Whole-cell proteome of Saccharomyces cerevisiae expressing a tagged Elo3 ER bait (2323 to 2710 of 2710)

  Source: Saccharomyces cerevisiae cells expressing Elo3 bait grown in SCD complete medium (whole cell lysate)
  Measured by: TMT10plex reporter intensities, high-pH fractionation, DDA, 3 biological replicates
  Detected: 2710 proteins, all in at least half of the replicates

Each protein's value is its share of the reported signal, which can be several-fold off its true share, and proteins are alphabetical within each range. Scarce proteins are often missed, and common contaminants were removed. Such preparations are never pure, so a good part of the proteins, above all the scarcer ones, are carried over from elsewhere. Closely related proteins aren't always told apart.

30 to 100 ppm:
symbol	protein_id	protein_name	usual_location
AAC3	P18238	ADP,ATP carrier protein 3	mitochondrion
AGE1	Q04412	ADP-ribosylation factor GTPase-activating protein effector protein 1	cytoplasm
AIM25	P47140	Altered inheritance rate of mitochondria protein 25	mitochondrion
AIR1	P40507	Protein AIR1	cytoplasm and nucleus
ALK1	P43633	Serine/threonine-protein kinase Haspin homolog ALK1	
ARD1	P07347	N-terminal acetyltransferase A complex catalytic subunit ARD1	cytoplasm
ARG3	P05150	Ornithine carbamoyltransferase	cytoplasm
ASF2	P32448	Anti-silencing protein 2	
ASH1	P34233	Transcriptional regulatory protein ASH1	nucleus
ATG2	P53855	Autophagy-related protein 2	preautophagosomal structure membrane and endoplasmic reticulum
ATG7	P38862	Ubiquitin-like modifier-activating enzyme ATG7	cytoplasm and preautophagosomal structure
ATH1	P48016	Periplasmic acid trehalase ATH1	membrane and vacuole
AVO1	Q08236	Target of rapamycin complex 2 subunit AVO1	cell membrane and vacuole
AVT3	P36062	Vacuolar amino acid transporter 3	vacuole
BCH1	Q05029	Protein BCH1	Golgi
BDH2	P39713	Probable diacetyl reductase [(R)-acetoin forming] 2	cytoplasm and nucleus
BNA7	Q04066	Kynurenine formamidase	
BNR1	P40450	BNI1-related protein 1	
BSC6	Q08280	Bypass of stop codon protein 6	Golgi
BSD2	P38356	Metal homeostatis protein BSD2	endoplasmic reticulum and vacuole
BUD20	Q08004	Bud site selection protein 20	nucleus and cytoplasm
BXI1	P48558	Bax inhibitor 1	endoplasmic reticulum and vacuole
CAF4	P36130	CCR4-associated factor 4	mitochondrion
CDC123	Q05791	Translation initiation factor eIF2 assembly protein	cytoplasm
CLP1	Q08685	mRNA cleavage and polyadenylation factor CLP1	nucleus
CMD1	P06787	Calmodulin	cytoplasm and cytoskeleton
CNA1	P23287	Serine/threonine-protein phosphatase 2B catalytic subunit A1	
COQ1	P18900	Hexaprenyl pyrophosphate synthase, mitochondrial	mitochondrion
COQ2	P32378	4-hydroxybenzoate polyprenyltransferase, mitochondrial	mitochondrion
CTI6	Q08923	Histone deacetylase complex subunit CTI6	nucleus
CTK2	P46962	CTD kinase subunit beta	nucleus and nucleolus
CUZ1	P53899	CDC48-associated ubiquitin-like/zinc finger protein 1	cytoplasm and nucleus
CYC2	P38909	Cytochrome c mitochondrial import factor CYC2	mitochondrion
DAM1	P53267	DASH complex subunit DAM1	nucleus and cytoplasm
DBP6	P53734	ATP-dependent RNA helicase DBP6	nucleus and nucleolus
DCD1	P06773	Deoxycytidylate deaminase	
DGA1	Q08650	Diacylglycerol O-acyltransferase 1	lipid droplet and endoplasmic reticulum
DSC3	Q12015	DSC E3 ubiquitin ligase complex subunit 3	endoplasmic reticulum
DSS1	P39112	Exoribonuclease II, mitochondrial	mitochondrion
DUS4	Q06063	tRNA-dihydrouridine(20a/20b) synthase [NAD(P)+]	
ECM21	P38167	Protein ECM21	cytoplasm
ECM38	Q05902	Glutathione hydrolase proenzyme	vacuole
ENV9	Q08651	Probable oxidoreductase ENV9	lipid droplet and membrane
EOS1	P53938	N-glycosylation protein EOS1	endoplasmic reticulum
EPL1	P43572	Enhancer of polycomb-like protein 1	nucleus
ERG2	P32352	C-8 sterol isomerase ERG2	endoplasmic reticulum
ERG7	P38604	Lanosterol synthase ERG7	lipid droplet and endoplasmic reticulum
FAD1	P38913	Flavin adenine dinucleotide synthase	cytoplasm
FET3	P38993	Iron transport multicopper oxidase FET3	cell membrane
FIS1	P40515	Mitochondrial fission 1 protein	mitochondrion
FMP32	P43557	Protein FMP32, mitochondrial	mitochondrion and membrane
FMP42	Q04991	Protein FMP42	vacuole
FMP45	Q07651	SUR7 family protein FMP45	cell membrane
FMP46	P36141	Putative redox protein FMP46, mitochondrial	mitochondrion
FRK1	Q03002	Fatty acyl-CoA synthetase and RNA processing-associated kinase 1	cytoplasm
FUN26	P31381	Nucleoside transporter FUN26	membrane
GAT1	P43574	Transcriptional regulatory protein GAT1	nucleus
GCR2	Q01722	Glycolytic genes transcriptional activator GCR2	nucleus
GEM1	P39722	Mitochondrial Rho GTPase 1	mitochondrion
GMC1	Q04399	Putative multicopper oxidase GMC1	
GNT1	Q12096	Glucose N-acetyltransferase 1	Golgi and vacuole
GRR1	P24814	SCF E3 ubiquitin ligase complex F-box protein GRR1	membrane
GRX5	Q02784	Monothiol glutaredoxin-5, mitochondrial	mitochondrion
GYP1	Q08484	GTPase-activating protein GYP1	Golgi
HEM25	Q07534	Mitochondrial glycine transporter	mitochondrion
HIR3	P47171	Histone transcription regulator 3	nucleus and chromosome
HMT1	P38074	Protein arginine N-methyltransferase 1	nucleus
HRQ1	Q05549	ATP-dependent helicase HRQ1	nucleus
HSH155	P49955	U2 snRNP component HSH155	nucleus
HXT3	P32466	Low-affinity glucose transporter HXT3	membrane
IES4	Q08561	Ino eighty subunit 4	nucleus
IOC4	Q04213	ISWI one complex protein 4	nucleus
JIP4	Q03361	Uncharacterized protein JIP4	
JNM1	P36224	Nuclear migration protein JNM1	cytoplasm and cytoskeleton
KAP104	P38217	Importin subunit beta-2	cytoplasm and nucleus
KAR3	P17119	Kinesin-like protein KAR3	cytoplasm and cytoskeleton
KCC4	P25389	Probable serine/threonine-protein kinase KCC4	bud neck
KCH1	P47114	Low affinity K(+) transporter 1	vacuole and cell membrane
KHA1	P40309	K(+)/H(+) antiporter 1	membrane
KIC1	P38692	Serine/threonine-protein kinase KIC1	
KSP1	P38691	Serine/threonine-protein kinase KSP1	nucleus
LSB1	P53281	LAS seventeen-binding protein 1	cytoplasm and nucleus
MCH1	Q07376	Probable transporter MCH1	vacuole
MDM1	Q01846	Structural protein MDM1	cytoplasm
MEC1	P38111	Serine/threonine-protein kinase MEC1	nucleus
MGM1	P32266	Dynamin-like GTPase MGM1, mitochondrial	mitochondrion
MGS1	P40151	DNA-dependent ATPase MGS1	nucleus
MIC10	Q96VH5	MICOS complex subunit MIC10	mitochondrion
MLF3	P32047	Protein MLF3	cytoplasm
MMF1	P40185	Protein MMF1, mitochondrial	mitochondrion
MPS2	P53159	Monopolar spindle protein 2	nucleus and cytoplasm
MPS3	P47069	Spindle pole body assembly component MPS3	nucleus and cytoplasm
MRL1	Q06815	Mannose 6-phosphate receptor-like protein 1	Golgi and endosome membrane
MRPL35	Q06678	Large ribosomal subunit protein mL38	mitochondrion
MSR1	P38714	Arginine--tRNA ligase, mitochondrial	mitochondrion
NCS2	P53923	Cytoplasmic tRNA 2-thiolation protein 2	cytoplasm
NDC80	P40460	Kinetochore protein NDC80	nucleus and chromosome
NSA2	P40078	Ribosome biogenesis protein NSA2	nucleus and nucleolus
NSG1	P38837	Protein NSG1	endoplasmic reticulum
NTH2	P35172	Probable trehalase	
NUC1	P08466	Mitochondrial nuclease	mitochondrion
OKP1	P53298	Inner kinetochore subunit OKP1	nucleus and chromosome
OMS1	Q06668	Methyltransferase OMS1, mitochondrial	mitochondrion
ORC1	P54784	Origin recognition complex subunit 1	nucleus
ORC6	P38826	Origin recognition complex subunit 6	nucleus
OSH6	Q02201	Oxysterol-binding protein homolog 6	cytoplasm and cell membrane
OST1	P41543	Dolichyl-diphosphooligosaccharide--protein glycosyltransferase subunit 1	endoplasmic reticulum
OST6	Q03723	Dolichyl-diphosphooligosaccharide--protein glycosyltransferase subunit OST6	endoplasmic reticulum
OXA1	P39952	Mitochondrial inner membrane protein OXA1	mitochondrion
PBP2	P38151	PAB1-binding protein 2	nucleus
PBY1	P38254	Probable tubulin--tyrosine ligase PBY1	cytoplasm and p-body
PER1	P25625	Protein PER1	endoplasmic reticulum
PEX2	P32800	Peroxisomal biogenesis factor 2	peroxisome
PEX5	P35056	Peroxisomal targeting signal receptor	cytoplasm and cytosol
PHO90	P39535	Low-affinity phosphate transporter PHO90	membrane
PKH3	Q03306	Serine/threonine-protein kinase PKH3	
PNT1	P38969	Pentamidine resistance factor, mitochondrial	mitochondrion
PRY2	P36110	Protein PRY2	secreted
PSY2	P40164	Serine/threonine-protein phosphatase 4 regulatory subunit 3	nucleus
PTP3	P40048	Tyrosine-protein phosphatase 3	cytoplasm
PUF2	Q12221	mRNA-binding protein PUF2	cytoplasm
QDR3	P38227	Quinidine resistance protein 3	cell membrane
RAD26	P40352	DNA repair and recombination protein RAD26	nucleus
RAD9	P14737	DNA repair protein RAD9	nucleus
RAM2	P29703	Protein farnesyltransferase/geranylgeranyltransferase type-1 subunit alpha	cytoplasm
RAV1	P47104	Regulator of V-ATPase in vacuolar membrane protein 1	endomembrane system
RET1	P22276	DNA-directed RNA polymerase III subunit RPC2	nucleus
RFM1	Q12192	Repression factor of MSEs protein 1	nucleus
RGA1	P39083	Rho-type GTPase-activating protein 1	
RGL1	Q12194	RHO1 GEF localizing protein 1	
RIB2	Q12362	Bifunctional protein RIB2	cytoplasm
RIC1	P40395	Guanine nucleotide exchange factor subunit RIC1	Golgi
RIM15	P43565	Serine/threonine-protein kinase RIM15	cytoplasm and nucleus
RIX1	P38883	Pre-rRNA-processing protein RIX1	nucleus
RMD9	P53140	RNA-binding protein RMD9, mitochondrial	mitochondrion
RNH1	Q04740	Ribonuclease H	
ROM2	P51862	RHO1 GDP-GTP exchange protein 2	
RPC19	P28000	DNA-directed RNA polymerases I and III subunit RPAC2	nucleus and nucleolus
RPC40	P07703	DNA-directed RNA polymerases I and III subunit RPAC1	nucleus and nucleolus
RQC1	Q05468	Ribosome quality control complex subunit 1	cytoplasm
RSA4	P25382	Ribosome assembly protein 4	nucleus and nucleolus
RSC1	P53236	Chromatin structure-remodeling complex subunit RSC1	nucleus
RSM24	Q03976	Small ribosomal subunit protein mS35	mitochondrion
RTC4	P53850	Restriction of telomere capping protein 4	cytoplasm and nucleus
RTT101	P47050	Cullin-8	cytoplasm and nucleus
SAP190	P36123	SIT4-associating protein SAP190	cytoplasm
SCO1	P23833	Protein SCO1, mitochondrial	mitochondrion
SHO1	P40073	High osmolarity signaling protein SHO1	cell membrane and bud
SHY1	P53266	Cytochrome oxidase assembly protein SHY1	mitochondrion
SIL1	Q08199	Nucleotide exchange factor SIL1	endoplasmic reticulum
SIR4	P11978	Regulatory protein SIR4	nucleus
SIW14	P53965	Inositol diphosphatase SIW14	cytoplasm
SIZ1	Q04195	E3 SUMO-protein ligase SIZ1	cytoplasm and nucleus
SMC6	Q12749	Structural maintenance of chromosomes protein 6	nucleus and chromosome
SNG1	P46950	Nitrosoguanidine resistance protein SNG1	membrane
SRB2	P34162	Mediator of RNA polymerase II transcription subunit 20	nucleus
SRF1	Q12516	Regulator of phospholipase D SRF1	membrane
SRM1	P21827	Guanine nucleotide exchange factor SRM1	nucleus
SRO7	Q12038	Lethal(2) giant larvae protein homolog SRO7	cytoplasm and cell membrane
SRS2	P12954	ATP-dependent DNA helicase SRS2	nucleus
SSO1	P32867	Protein SSO1	membrane
SSU72	P53538	RNA polymerase II subunit A C-terminal domain phosphatase SSU72	nucleus
SSY5	P47002	SPS-sensor serine protease component SSY5	cell membrane
STE24	P47154	CAAX prenyl protease 1	endoplasmic reticulum
STP22	P25604	Suppressor protein STP22 of temperature-sensitive alpha-factor receptor and arginine permease	cytoplasm and endosome
SWD3	P38123	COMPASS component SWD3	nucleus and chromosome
TAF8	Q03750	Transcription initiation factor TFIID subunit 8	nucleus
TEX1	P53851	Protein TEX1	nucleus
TFC7	Q12415	Transcription factor tau 55 kDa subunit	nucleus
TGL1	P34163	Sterol esterase TGL1	lipid droplet and membrane
THI20	Q08224	Hydroxymethylpyrimidine/phosphomethylpyrimidine kinase THI20	
TOM22	P49334	Mitochondrial import receptor subunit TOM22	mitochondrion
TTI1	P36097	TEL2-interacting protein 1	cytoplasm and nucleus
TUB3	P09734	Tubulin alpha-3 chain	cytoplasm and cytoskeleton
UBC12	P52491	NEDD8-conjugating enzyme UBC12	
UGA1	P17649	4-aminobutyrate aminotransferase	cytoplasm
UGO1	Q03327	Mitochondrial fusion and transport protein UGO1	mitochondrion
UIP4	Q08926	ULP1-interacting protein 4	endoplasmic reticulum and mitochondrion
UME6	P39001	Transcriptional regulatory protein UME6	nucleus
UPC2	Q12151	Sterol uptake control protein 2	nucleus
VPS34	P22543	Phosphatidylinositol 3-kinase VPS34	Golgi and endosome membrane
VPS62	P53285	Vacuolar protein sorting-associated protein 62	membrane
YCK1	P23291	Casein kinase I homolog 1	cell membrane and mitochondrion
YCS4	Q06156	Condensin complex subunit 1	nucleus and chromosome
YDL073W	Q07454	UPF0592 protein YDL073W	
YDL144C	Q07589	Uncharacterized protein YDL144C	cytoplasm and nucleus
YGP1	P38616	Protein YGP1	secreted
YGR127W	P53275	Uncharacterized protein YGR127W	
YHI9	P38765	Uncharacterized isomerase YHI9	
YHR122W	P38829	MIP18 family protein YHR122W	
YIP4	P53093	Protein YIP4	Golgi
YKL063C	P35725	Uncharacterized protein YKL063C	
YLF2	P38746	Obg-like ATPase homolog	mitochondrion
YLR118C	Q12354	Acyl-protein thioesterase 1	cytoplasm and nucleus
YLR361C-A	Q3E795	Uncharacterized protein YLR361C-A	
YML020W	Q03722	Uncharacterized protein YML020W	
YMR155W	Q03795	Uncharacterized membrane protein YMR155W	membrane
YNG2	P38806	Chromatin modification-related protein YNG2	nucleus
YNL035C	P53962	Uncharacterized WD repeat-containing protein YNL035C	
YNL115C	P53925	Uncharacterized vacuolar membrane protein YNL115C	vacuole
YNL193W	P53870	Uncharacterized protein YNL193W	
YOR289W	Q12012	Uncharacterized protein YOR289W	
YOR296W	Q08748	Uncharacterized protein YOR296W	cytoplasm
YPK2	P18961	Serine/threonine-protein kinase YPK2/YKR2	cytoplasm
YPR148C	Q06523	Uncharacterized protein YPR148C	cytoplasm
YRO2	P38079	Protein YRO2	membrane
YSH1	Q06224	Endoribonuclease YSH1	nucleus
YTA6	P40328	Probable 26S proteasome subunit YTA6	
ZRT3	P34240	Zinc-regulated transporter 3	vacuole

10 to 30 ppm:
gene	protein_id	protein_name	usual_location
ACF4	P47129	Assembly-complementing factor 4	
AIM19	P40502	Altered inheritance of mitochondria protein 19, mitochondrial	mitochondrion
AIM20	P40451	Altered inheritance of mitochondria protein 20	vacuole
AIM39	Q08223	Altered inheritance of mitochondria protein 39, mitochondrial	mitochondrion
ALG14	P38242	UDP-N-acetylglucosamine transferase subunit ALG14	endoplasmic reticulum and nucleus
ART10	P18634	Arrestin-related trafficking adapter 10	cytoplasm
ATG1	P53104	Serine/threonine-protein kinase ATG1	cytoplasm and preautophagosomal structure membrane
ATG33	Q06485	Autophagy-related protein 33	mitochondrion
ATG9	Q12142	Autophagy-related protein 9	preautophagosomal structure membrane and cytoplasmic vesicle membrane
AVT7	P40501	Vacuolar amino acid transporter 7	vacuole
AXL1	P40851	Putative protease AXL1	bud neck
BBP1	Q12365	Spindle pole component BBP1	cytoplasm and cytoskeleton
BNI4	P53858	Protein BNI4	
CAF130	P53280	Protein CAF130	cytoplasm and nucleus
CCM1	P48237	Mitochondrial 15S rRNA processing factor CCM1	mitochondrion
CCZ1	P38273	Vacuolar fusion protein CCZ1	endosome and multivesicular body membrane
CDC7	P06243	Cell division control protein 7	
CHO1	P08456	CDP-diacylglycerol--serine O-phosphatidyltransferase	microsome membrane and endoplasmic reticulum
CIN8	P27895	Kinesin-like protein CIN8	cytoplasm and cytoskeleton
COG2	P53271	Conserved oligomeric Golgi complex subunit 2	Golgi
COT1	P32798	Vacuolar zinc transporter COT1	vacuole
COX11	P19516	Cytochrome c oxidase assembly protein COX11, mitochondrial	mitochondrion
DBF20	P32328	Serine/threonine-protein kinase DBF20	
DFG5	Q05031	Mannan endo-1,6-alpha-mannosidase DFG5	cell membrane
DIA4	P38705	Serine--tRNA ligase, mitochondrial	mitochondrion
ECM10	P39987	Heat shock protein SSC3, mitochondrial	mitochondrion
ECM7	Q06200	Protein ECM7	membrane
ENV7	Q12003	Serine/threonine-protein kinase ENV7	vacuole
ERG24	P32462	Delta(14)-sterol reductase ERG24	membrane
ESBP6	P53918	Uncharacterized transporter ESBP6	endoplasmic reticulum
EXO70	P19658	Exocyst complex component EXO70	cytoplasmic vesicle and secretory vesicle
FKH2	P41813	Fork head protein homolog 2	nucleus and cytoplasm
FOX2	Q02207	Peroxisomal hydratase-dehydrogenase-epimerase	peroxisome
GAA1	P39012	GPI transamidase component GAA1	endoplasmic reticulum
HFA1	P32874	Acetyl-CoA carboxylase, mitochondrial	mitochondrion
HFL1	P36142	Vacuole membrane protein HFL1	vacuole
HIF1	Q12373	HAT1-interacting factor 1	nucleus
HIR2	P32480	Protein HIR2	nucleus and chromosome
HMX1	P32339	Heme-binding protein HMX1	endoplasmic reticulum
HOS2	P53096	Probable histone deacetylase HOS2	nucleus
HXT5	P38695	Probable glucose transporter HXT5	membrane
IAH1	P41734	Isoamyl acetate-hydrolyzing esterase	
IBA57	P47158	Iron-sulfur cluster assembly factor IBA57, mitochondrial	mitochondrion
IES3	Q12345	Ino eighty subunit 3	nucleus
IPT1	P38954	Inositolphosphotransferase 1	Golgi
ISM1	P48526	Isoleucine--tRNA ligase, mitochondrial	mitochondrion
IZH3	Q07959	ADIPOR-like receptor IZH3	endoplasmic reticulum
KAE1	P36132	tRNA N6-adenosine threonylcarbamoyltransferase	cytoplasm and nucleus
KOG1	P38873	Target of rapamycin complex 1 subunit KOG1	cell membrane and vacuole
KSS1	P14681	Mitogen-activated protein kinase KSS1	nucleus and cytoplasm
LEA1	Q08963	U2 small nuclear ribonucleoprotein A'	nucleus
LOS1	P33418	Exportin-T	nucleus and cytoplasm
LPL1	Q08448	Lipid droplet phospholipase 1	lipid droplet and membrane
LRS4	Q04087	Monopolin complex subunit LRS4	nucleus and nucleolus
LSB6	P42951	Phosphatidylinositol 4-kinase LSB6	cell membrane and vacuole
LSM5	P40089	LSM complex subunit LSM5	nucleus and nucleolus
MDJ2	P42834	Mitochondrial DnaJ homolog 2	mitochondrion
MFG1	Q07684	Morphogenetic regulator of filamentous growth protein 1	nucleus
MMS1	Q06211	E3 ubiquitin-protein ligase linker protein MMS1	nucleus
MMT1	Q03218	Mitochondrial metal transporter 1	mitochondrion
MMT2	Q08970	Mitochondrial metal transporter 2	mitochondrion
MNT2	P53059	Alpha-1,3-mannosyltransferase MNT2	Golgi
MOB2	P43563	CBK1 kinase activator protein MOB2	nucleus and cytoplasm
MPD1	Q12404	Protein disulfide-isomerase MPD1	endoplasmic reticulum
MRP1	P10662	Small ribosomal subunit protein mS43	mitochondrion
MRPL4	P36517	Large ribosomal subunit protein uL29m	mitochondrion
MSC2	Q03455	Probable zinc transporter MSC2	endoplasmic reticulum and nucleus
MSL5	Q12186	Branchpoint-bridging protein	nucleus
MSW1	P04803	Tryptophan--tRNA ligase, mitochondrial	mitochondrion
MTL1	P53214	Protein MTL1	membrane
MTR10	Q99189	mRNA transport regulator MTR10	nucleus
NDE2	Q07500	External NADH-ubiquinone oxidoreductase 2, mitochondrial	mitochondrion
OST2	P46964	Dolichyl-diphosphooligosaccharide--protein glycosyltransferase subunit OST2	endoplasmic reticulum
PEA2	P40091	Protein PEA2	
PET8	P38921	Putative mitochondrial carrier protein PET8	mitochondrion
PEX11	Q12462	Peroxisomal membrane protein PMP27	peroxisome
PHM7	Q12252	Phosphate metabolism protein 7	cell membrane
PIH1	P38768	Protein interacting with Hsp90 1	cytoplasm and nucleus
PIN3	Q06449	[PSI+] inducibility protein 3	cytoplasm and nucleus
PMA2	P19657	Plasma membrane ATPase 2	cell membrane
PPH3	P32345	Serine/threonine-protein phosphatase 4 catalytic subunit	cytoplasm and nucleus
PRP31	P49704	Pre-mRNA-processing factor 31	nucleus
PRS2	P38620	Ribose-phosphate pyrophosphokinase 2	cytoplasm
PTR2	P32901	Peptide transporter PTR2	membrane
PUS4	P48567	tRNA pseudouridine synthase 4	nucleus and mitochondrion
RAD5	P32849	DNA repair protein RAD5	cytoplasm and nucleus
RAD53	P22216	Serine/threonine-protein kinase RAD53	nucleus
RAX2	Q12465	Bud site selection protein RAX2	cell membrane and bud neck
RBA50	Q04418	RNA polymerase II-associated protein RBA50	cytoplasm
RDS2	P19541	Regulator of drug sensitivity 2	cytoplasm and nucleus
RFX1	P48743	RFX-like DNA-binding protein RFX1	
RGD3	P38870	Rho-GTPase-activating protein RGD3	cytoplasmic vesicle membrane and cell membrane
RIM20	Q12033	pH-response regulator protein palA/RIM20	cytoplasm and nucleus
RMI1	Q02685	RecQ-mediated genome instability protein 1	cytoplasm and nucleus
ROD1	Q02805	Protein ROD1	membrane
RPM2	Q02773	Ribonuclease P protein component, mitochondrial	mitochondrion
RSE1	Q04693	Pre-mRNA-splicing factor RSE1	nucleus
RSM10	Q03201	Small ribosomal subunit protein uS10m	mitochondrion
RTP1	Q12751	RNA polymerase II assembly factor RTP1	cytoplasm
SAP30	P38429	Transcriptional regulatory protein SAP30	nucleus
SDH8	P38345	Succinate dehydrogenase assembly factor 4, mitochondrial	mitochondrion
SEN34	P39707	tRNA-splicing endonuclease subunit SEN34	nucleus and endomembrane system
SLT2	Q00772	Mitogen-activated protein kinase SLT2/MPK1	
SOL2	P37262	6-phosphogluconolactonase-like protein 2	cytoplasm
SOV1	Q04748	Protein SOV1, mitochondrial	mitochondrion
SPP382	Q06411	Pre-mRNA-splicing factor SPP382	cytoplasm and nucleus
SRN2	Q99176	Protein SRN2	cytoplasm and endosome
SSB2	P40150	Ribosome-associated molecular chaperone SSB2	cytoplasm
STB2	P46679	Protein STB2	
STE2	D6VTK4	Pheromone alpha factor receptor	cell membrane
STE4	P18851	Guanine nucleotide-binding protein subunit beta	
SWC5	P38326	SWR1-complex protein 5	nucleus
SWE1	P32944	Mitosis inhibitor protein kinase SWE1	bud neck and nucleus
SYO1	Q07395	Synchronized import protein 1	cytoplasm and nucleus
TAM41	P53230	Phosphatidate cytidylyltransferase, mitochondrial	mitochondrion
TBF1	Q02457	Protein TBF1	nucleus and chromosome
TGL5	Q12043	Triacylglycerol lipase 5	lipid droplet
TNA1	P53322	High-affinity nicotinic acid transporter	membrane
TPO1	Q07824	Polyamine transporter 1	cell membrane
TPO5	P36029	Polyamine transporter TPO5	Golgi
TRS130	Q03660	Trafficking protein particle complex II-specific subunit 130	Golgi
UBX3	Q12229	UBX domain-containing protein 3	cytoplasm
UFE1	P41834	Syntaxin UFE1	endoplasmic reticulum
UPF3	P48412	Nonsense-mediated mRNA decay protein 3	nucleus
UTR2	P32623	Congo red hypersensitive protein 2	secreted and cell wall
VBA4	Q04602	Vacuolar basic amino acid transporter 4	vacuole
VCX1	Q99385	Vacuolar calcium ion transporter	vacuole
VID22	Q05934	Vacuolar import and degradation protein 22	cell membrane and nucleus
VPS24	P36095	Vacuolar protein-sorting-associated protein 24	endosome membrane and endomembrane system
VPS33	P20795	Vacuolar protein sorting-associated protein 33	vacuole
VPS41	P38959	Vacuolar protein sorting-associated protein 41	vacuole
VPS9	P54787	Vacuolar protein sorting-associated protein 9	cytoplasm
XRS2	P33301	DNA repair protein XRS2	nucleus and chromosome
YBR085C-A	O43137	Uncharacterized protein YBR085C-A	cytoplasm and nucleus
YBR138C	P38277	Uncharacterized protein YBR138C	cytoplasm
YBR255C-A	Q3E776	Uncharacterized protein YBR255C-A	membrane
YBR287W	P38355	Uncharacterized transporter YBR287W	membrane
YEA6	P39953	Mitochondrial nicotinamide adenine dinucleotide transporter 2	mitochondrion
YGR117C	P53270	Uncharacterized protein YGR117C	
YHC1	Q05900	U1 small nuclear ribonucleoprotein C	nucleus
YHL008C	P38750	Uncharacterized transporter YHL008C	membrane
YIL067C	P40514	Uncharacterized protein YIL067C	vacuole
YKR078W	P36158	Uncharacterized protein YKR078W	
YKU70	P32807	ATP-dependent DNA helicase II subunit 1	nucleus and chromosome
YLL032C	Q07834	KH domain-containing protein YLL032C	cytoplasm
YLL054C	Q12244	Uncharacterized transcriptional regulatory protein YLL054C	nucleus
YLR108C	Q12259	BTB/POZ domain-containing protein YLR108C	nucleus
YLR152C	P54072	Uncharacterized transporter YLR152C	membrane
YLR278C	Q05854	Uncharacterized transcriptional regulatory protein YLR278C	nucleus
YNL208W	P40159	Uncharacterized protein YNL208W	mitochondrion
YNL320W	P42840	Uncharacterized membrane protein YNL320W	mitochondrion
YOL075C	Q08234	Uncharacterized ABC transporter ATP-binding protein/permease YOL075C	membrane
YOL107W	Q12239	Transmembrane protein 115 homolog	Golgi
YOR022C	Q12204	Probable phospholipase YOR022C, mitochondrial	mitochondrion
YPL150W	Q12152	Putative serine/threonine-protein kinase YPL150W	
YPQ1	Q12010	Vacuolar lysine transporter YPQ1	vacuole
YPR147C	Q06522	Lipid droplet-associated triacylglycerol lipase	lipid droplet and membrane

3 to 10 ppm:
gene_name	accession	protein	usual_location
BUD7	Q08754	Bud site selection protein 7	Golgi
CHS7	P38843	Chitin synthase export chaperone	endoplasmic reticulum
CUE4	Q04201	CUE domain-containing protein CUE4	cytoplasm and endoplasmic reticulum
DSC2	Q08232	DSC E3 ubiquitin ligase complex subunit 2	membrane
EAR1	Q03212	Protein EAR1	endosome membrane and vacuole
ECM5	Q03214	Protein ECM5	nucleus
FMP30	Q02883	N-acyl-phosphatidylethanolamine-hydrolyzing phospholipase D, mitochondrial	mitochondrion
GLD1	Q06104	Golgi/endosome-localized DSC protein 1	Golgi and endosome membrane
KAR1	P11927	Cell division control protein KAR1	cytoplasm and cytoskeleton
LPP1	Q04396	Lipid phosphate phosphatase 1	Golgi
LSM3	P57743	LSM complex subunit LSM3	nucleus and nucleolus
PEX10	Q05568	Peroxisome biogenesis factor 10	peroxisome
PEX27	Q08580	Peroxisomal membrane protein PEX27	peroxisome
PUN1	Q06991	Protein PUN1	cell membrane
RCR2	Q03446	Protein RCR2	membrane
TMA20	P89886	Translation machinery-associated protein 20	cytoplasm
VHT1	P53241	Vitamin H transporter	cell membrane
VPS15	P22219	Serine/threonine-protein kinase VPS15	Golgi and endosome membrane
YKL133C	P36066	Protein MRG3-like	membrane
YLR173W	Q06247	Putative uncharacterized protein YLR173W	membrane
YNL058C	P53947	Vacuolar membrane protein YNL058C	vacuole
YPS7	Q06325	Aspartic proteinase yapsin-7	cytoplasm and endoplasmic reticulum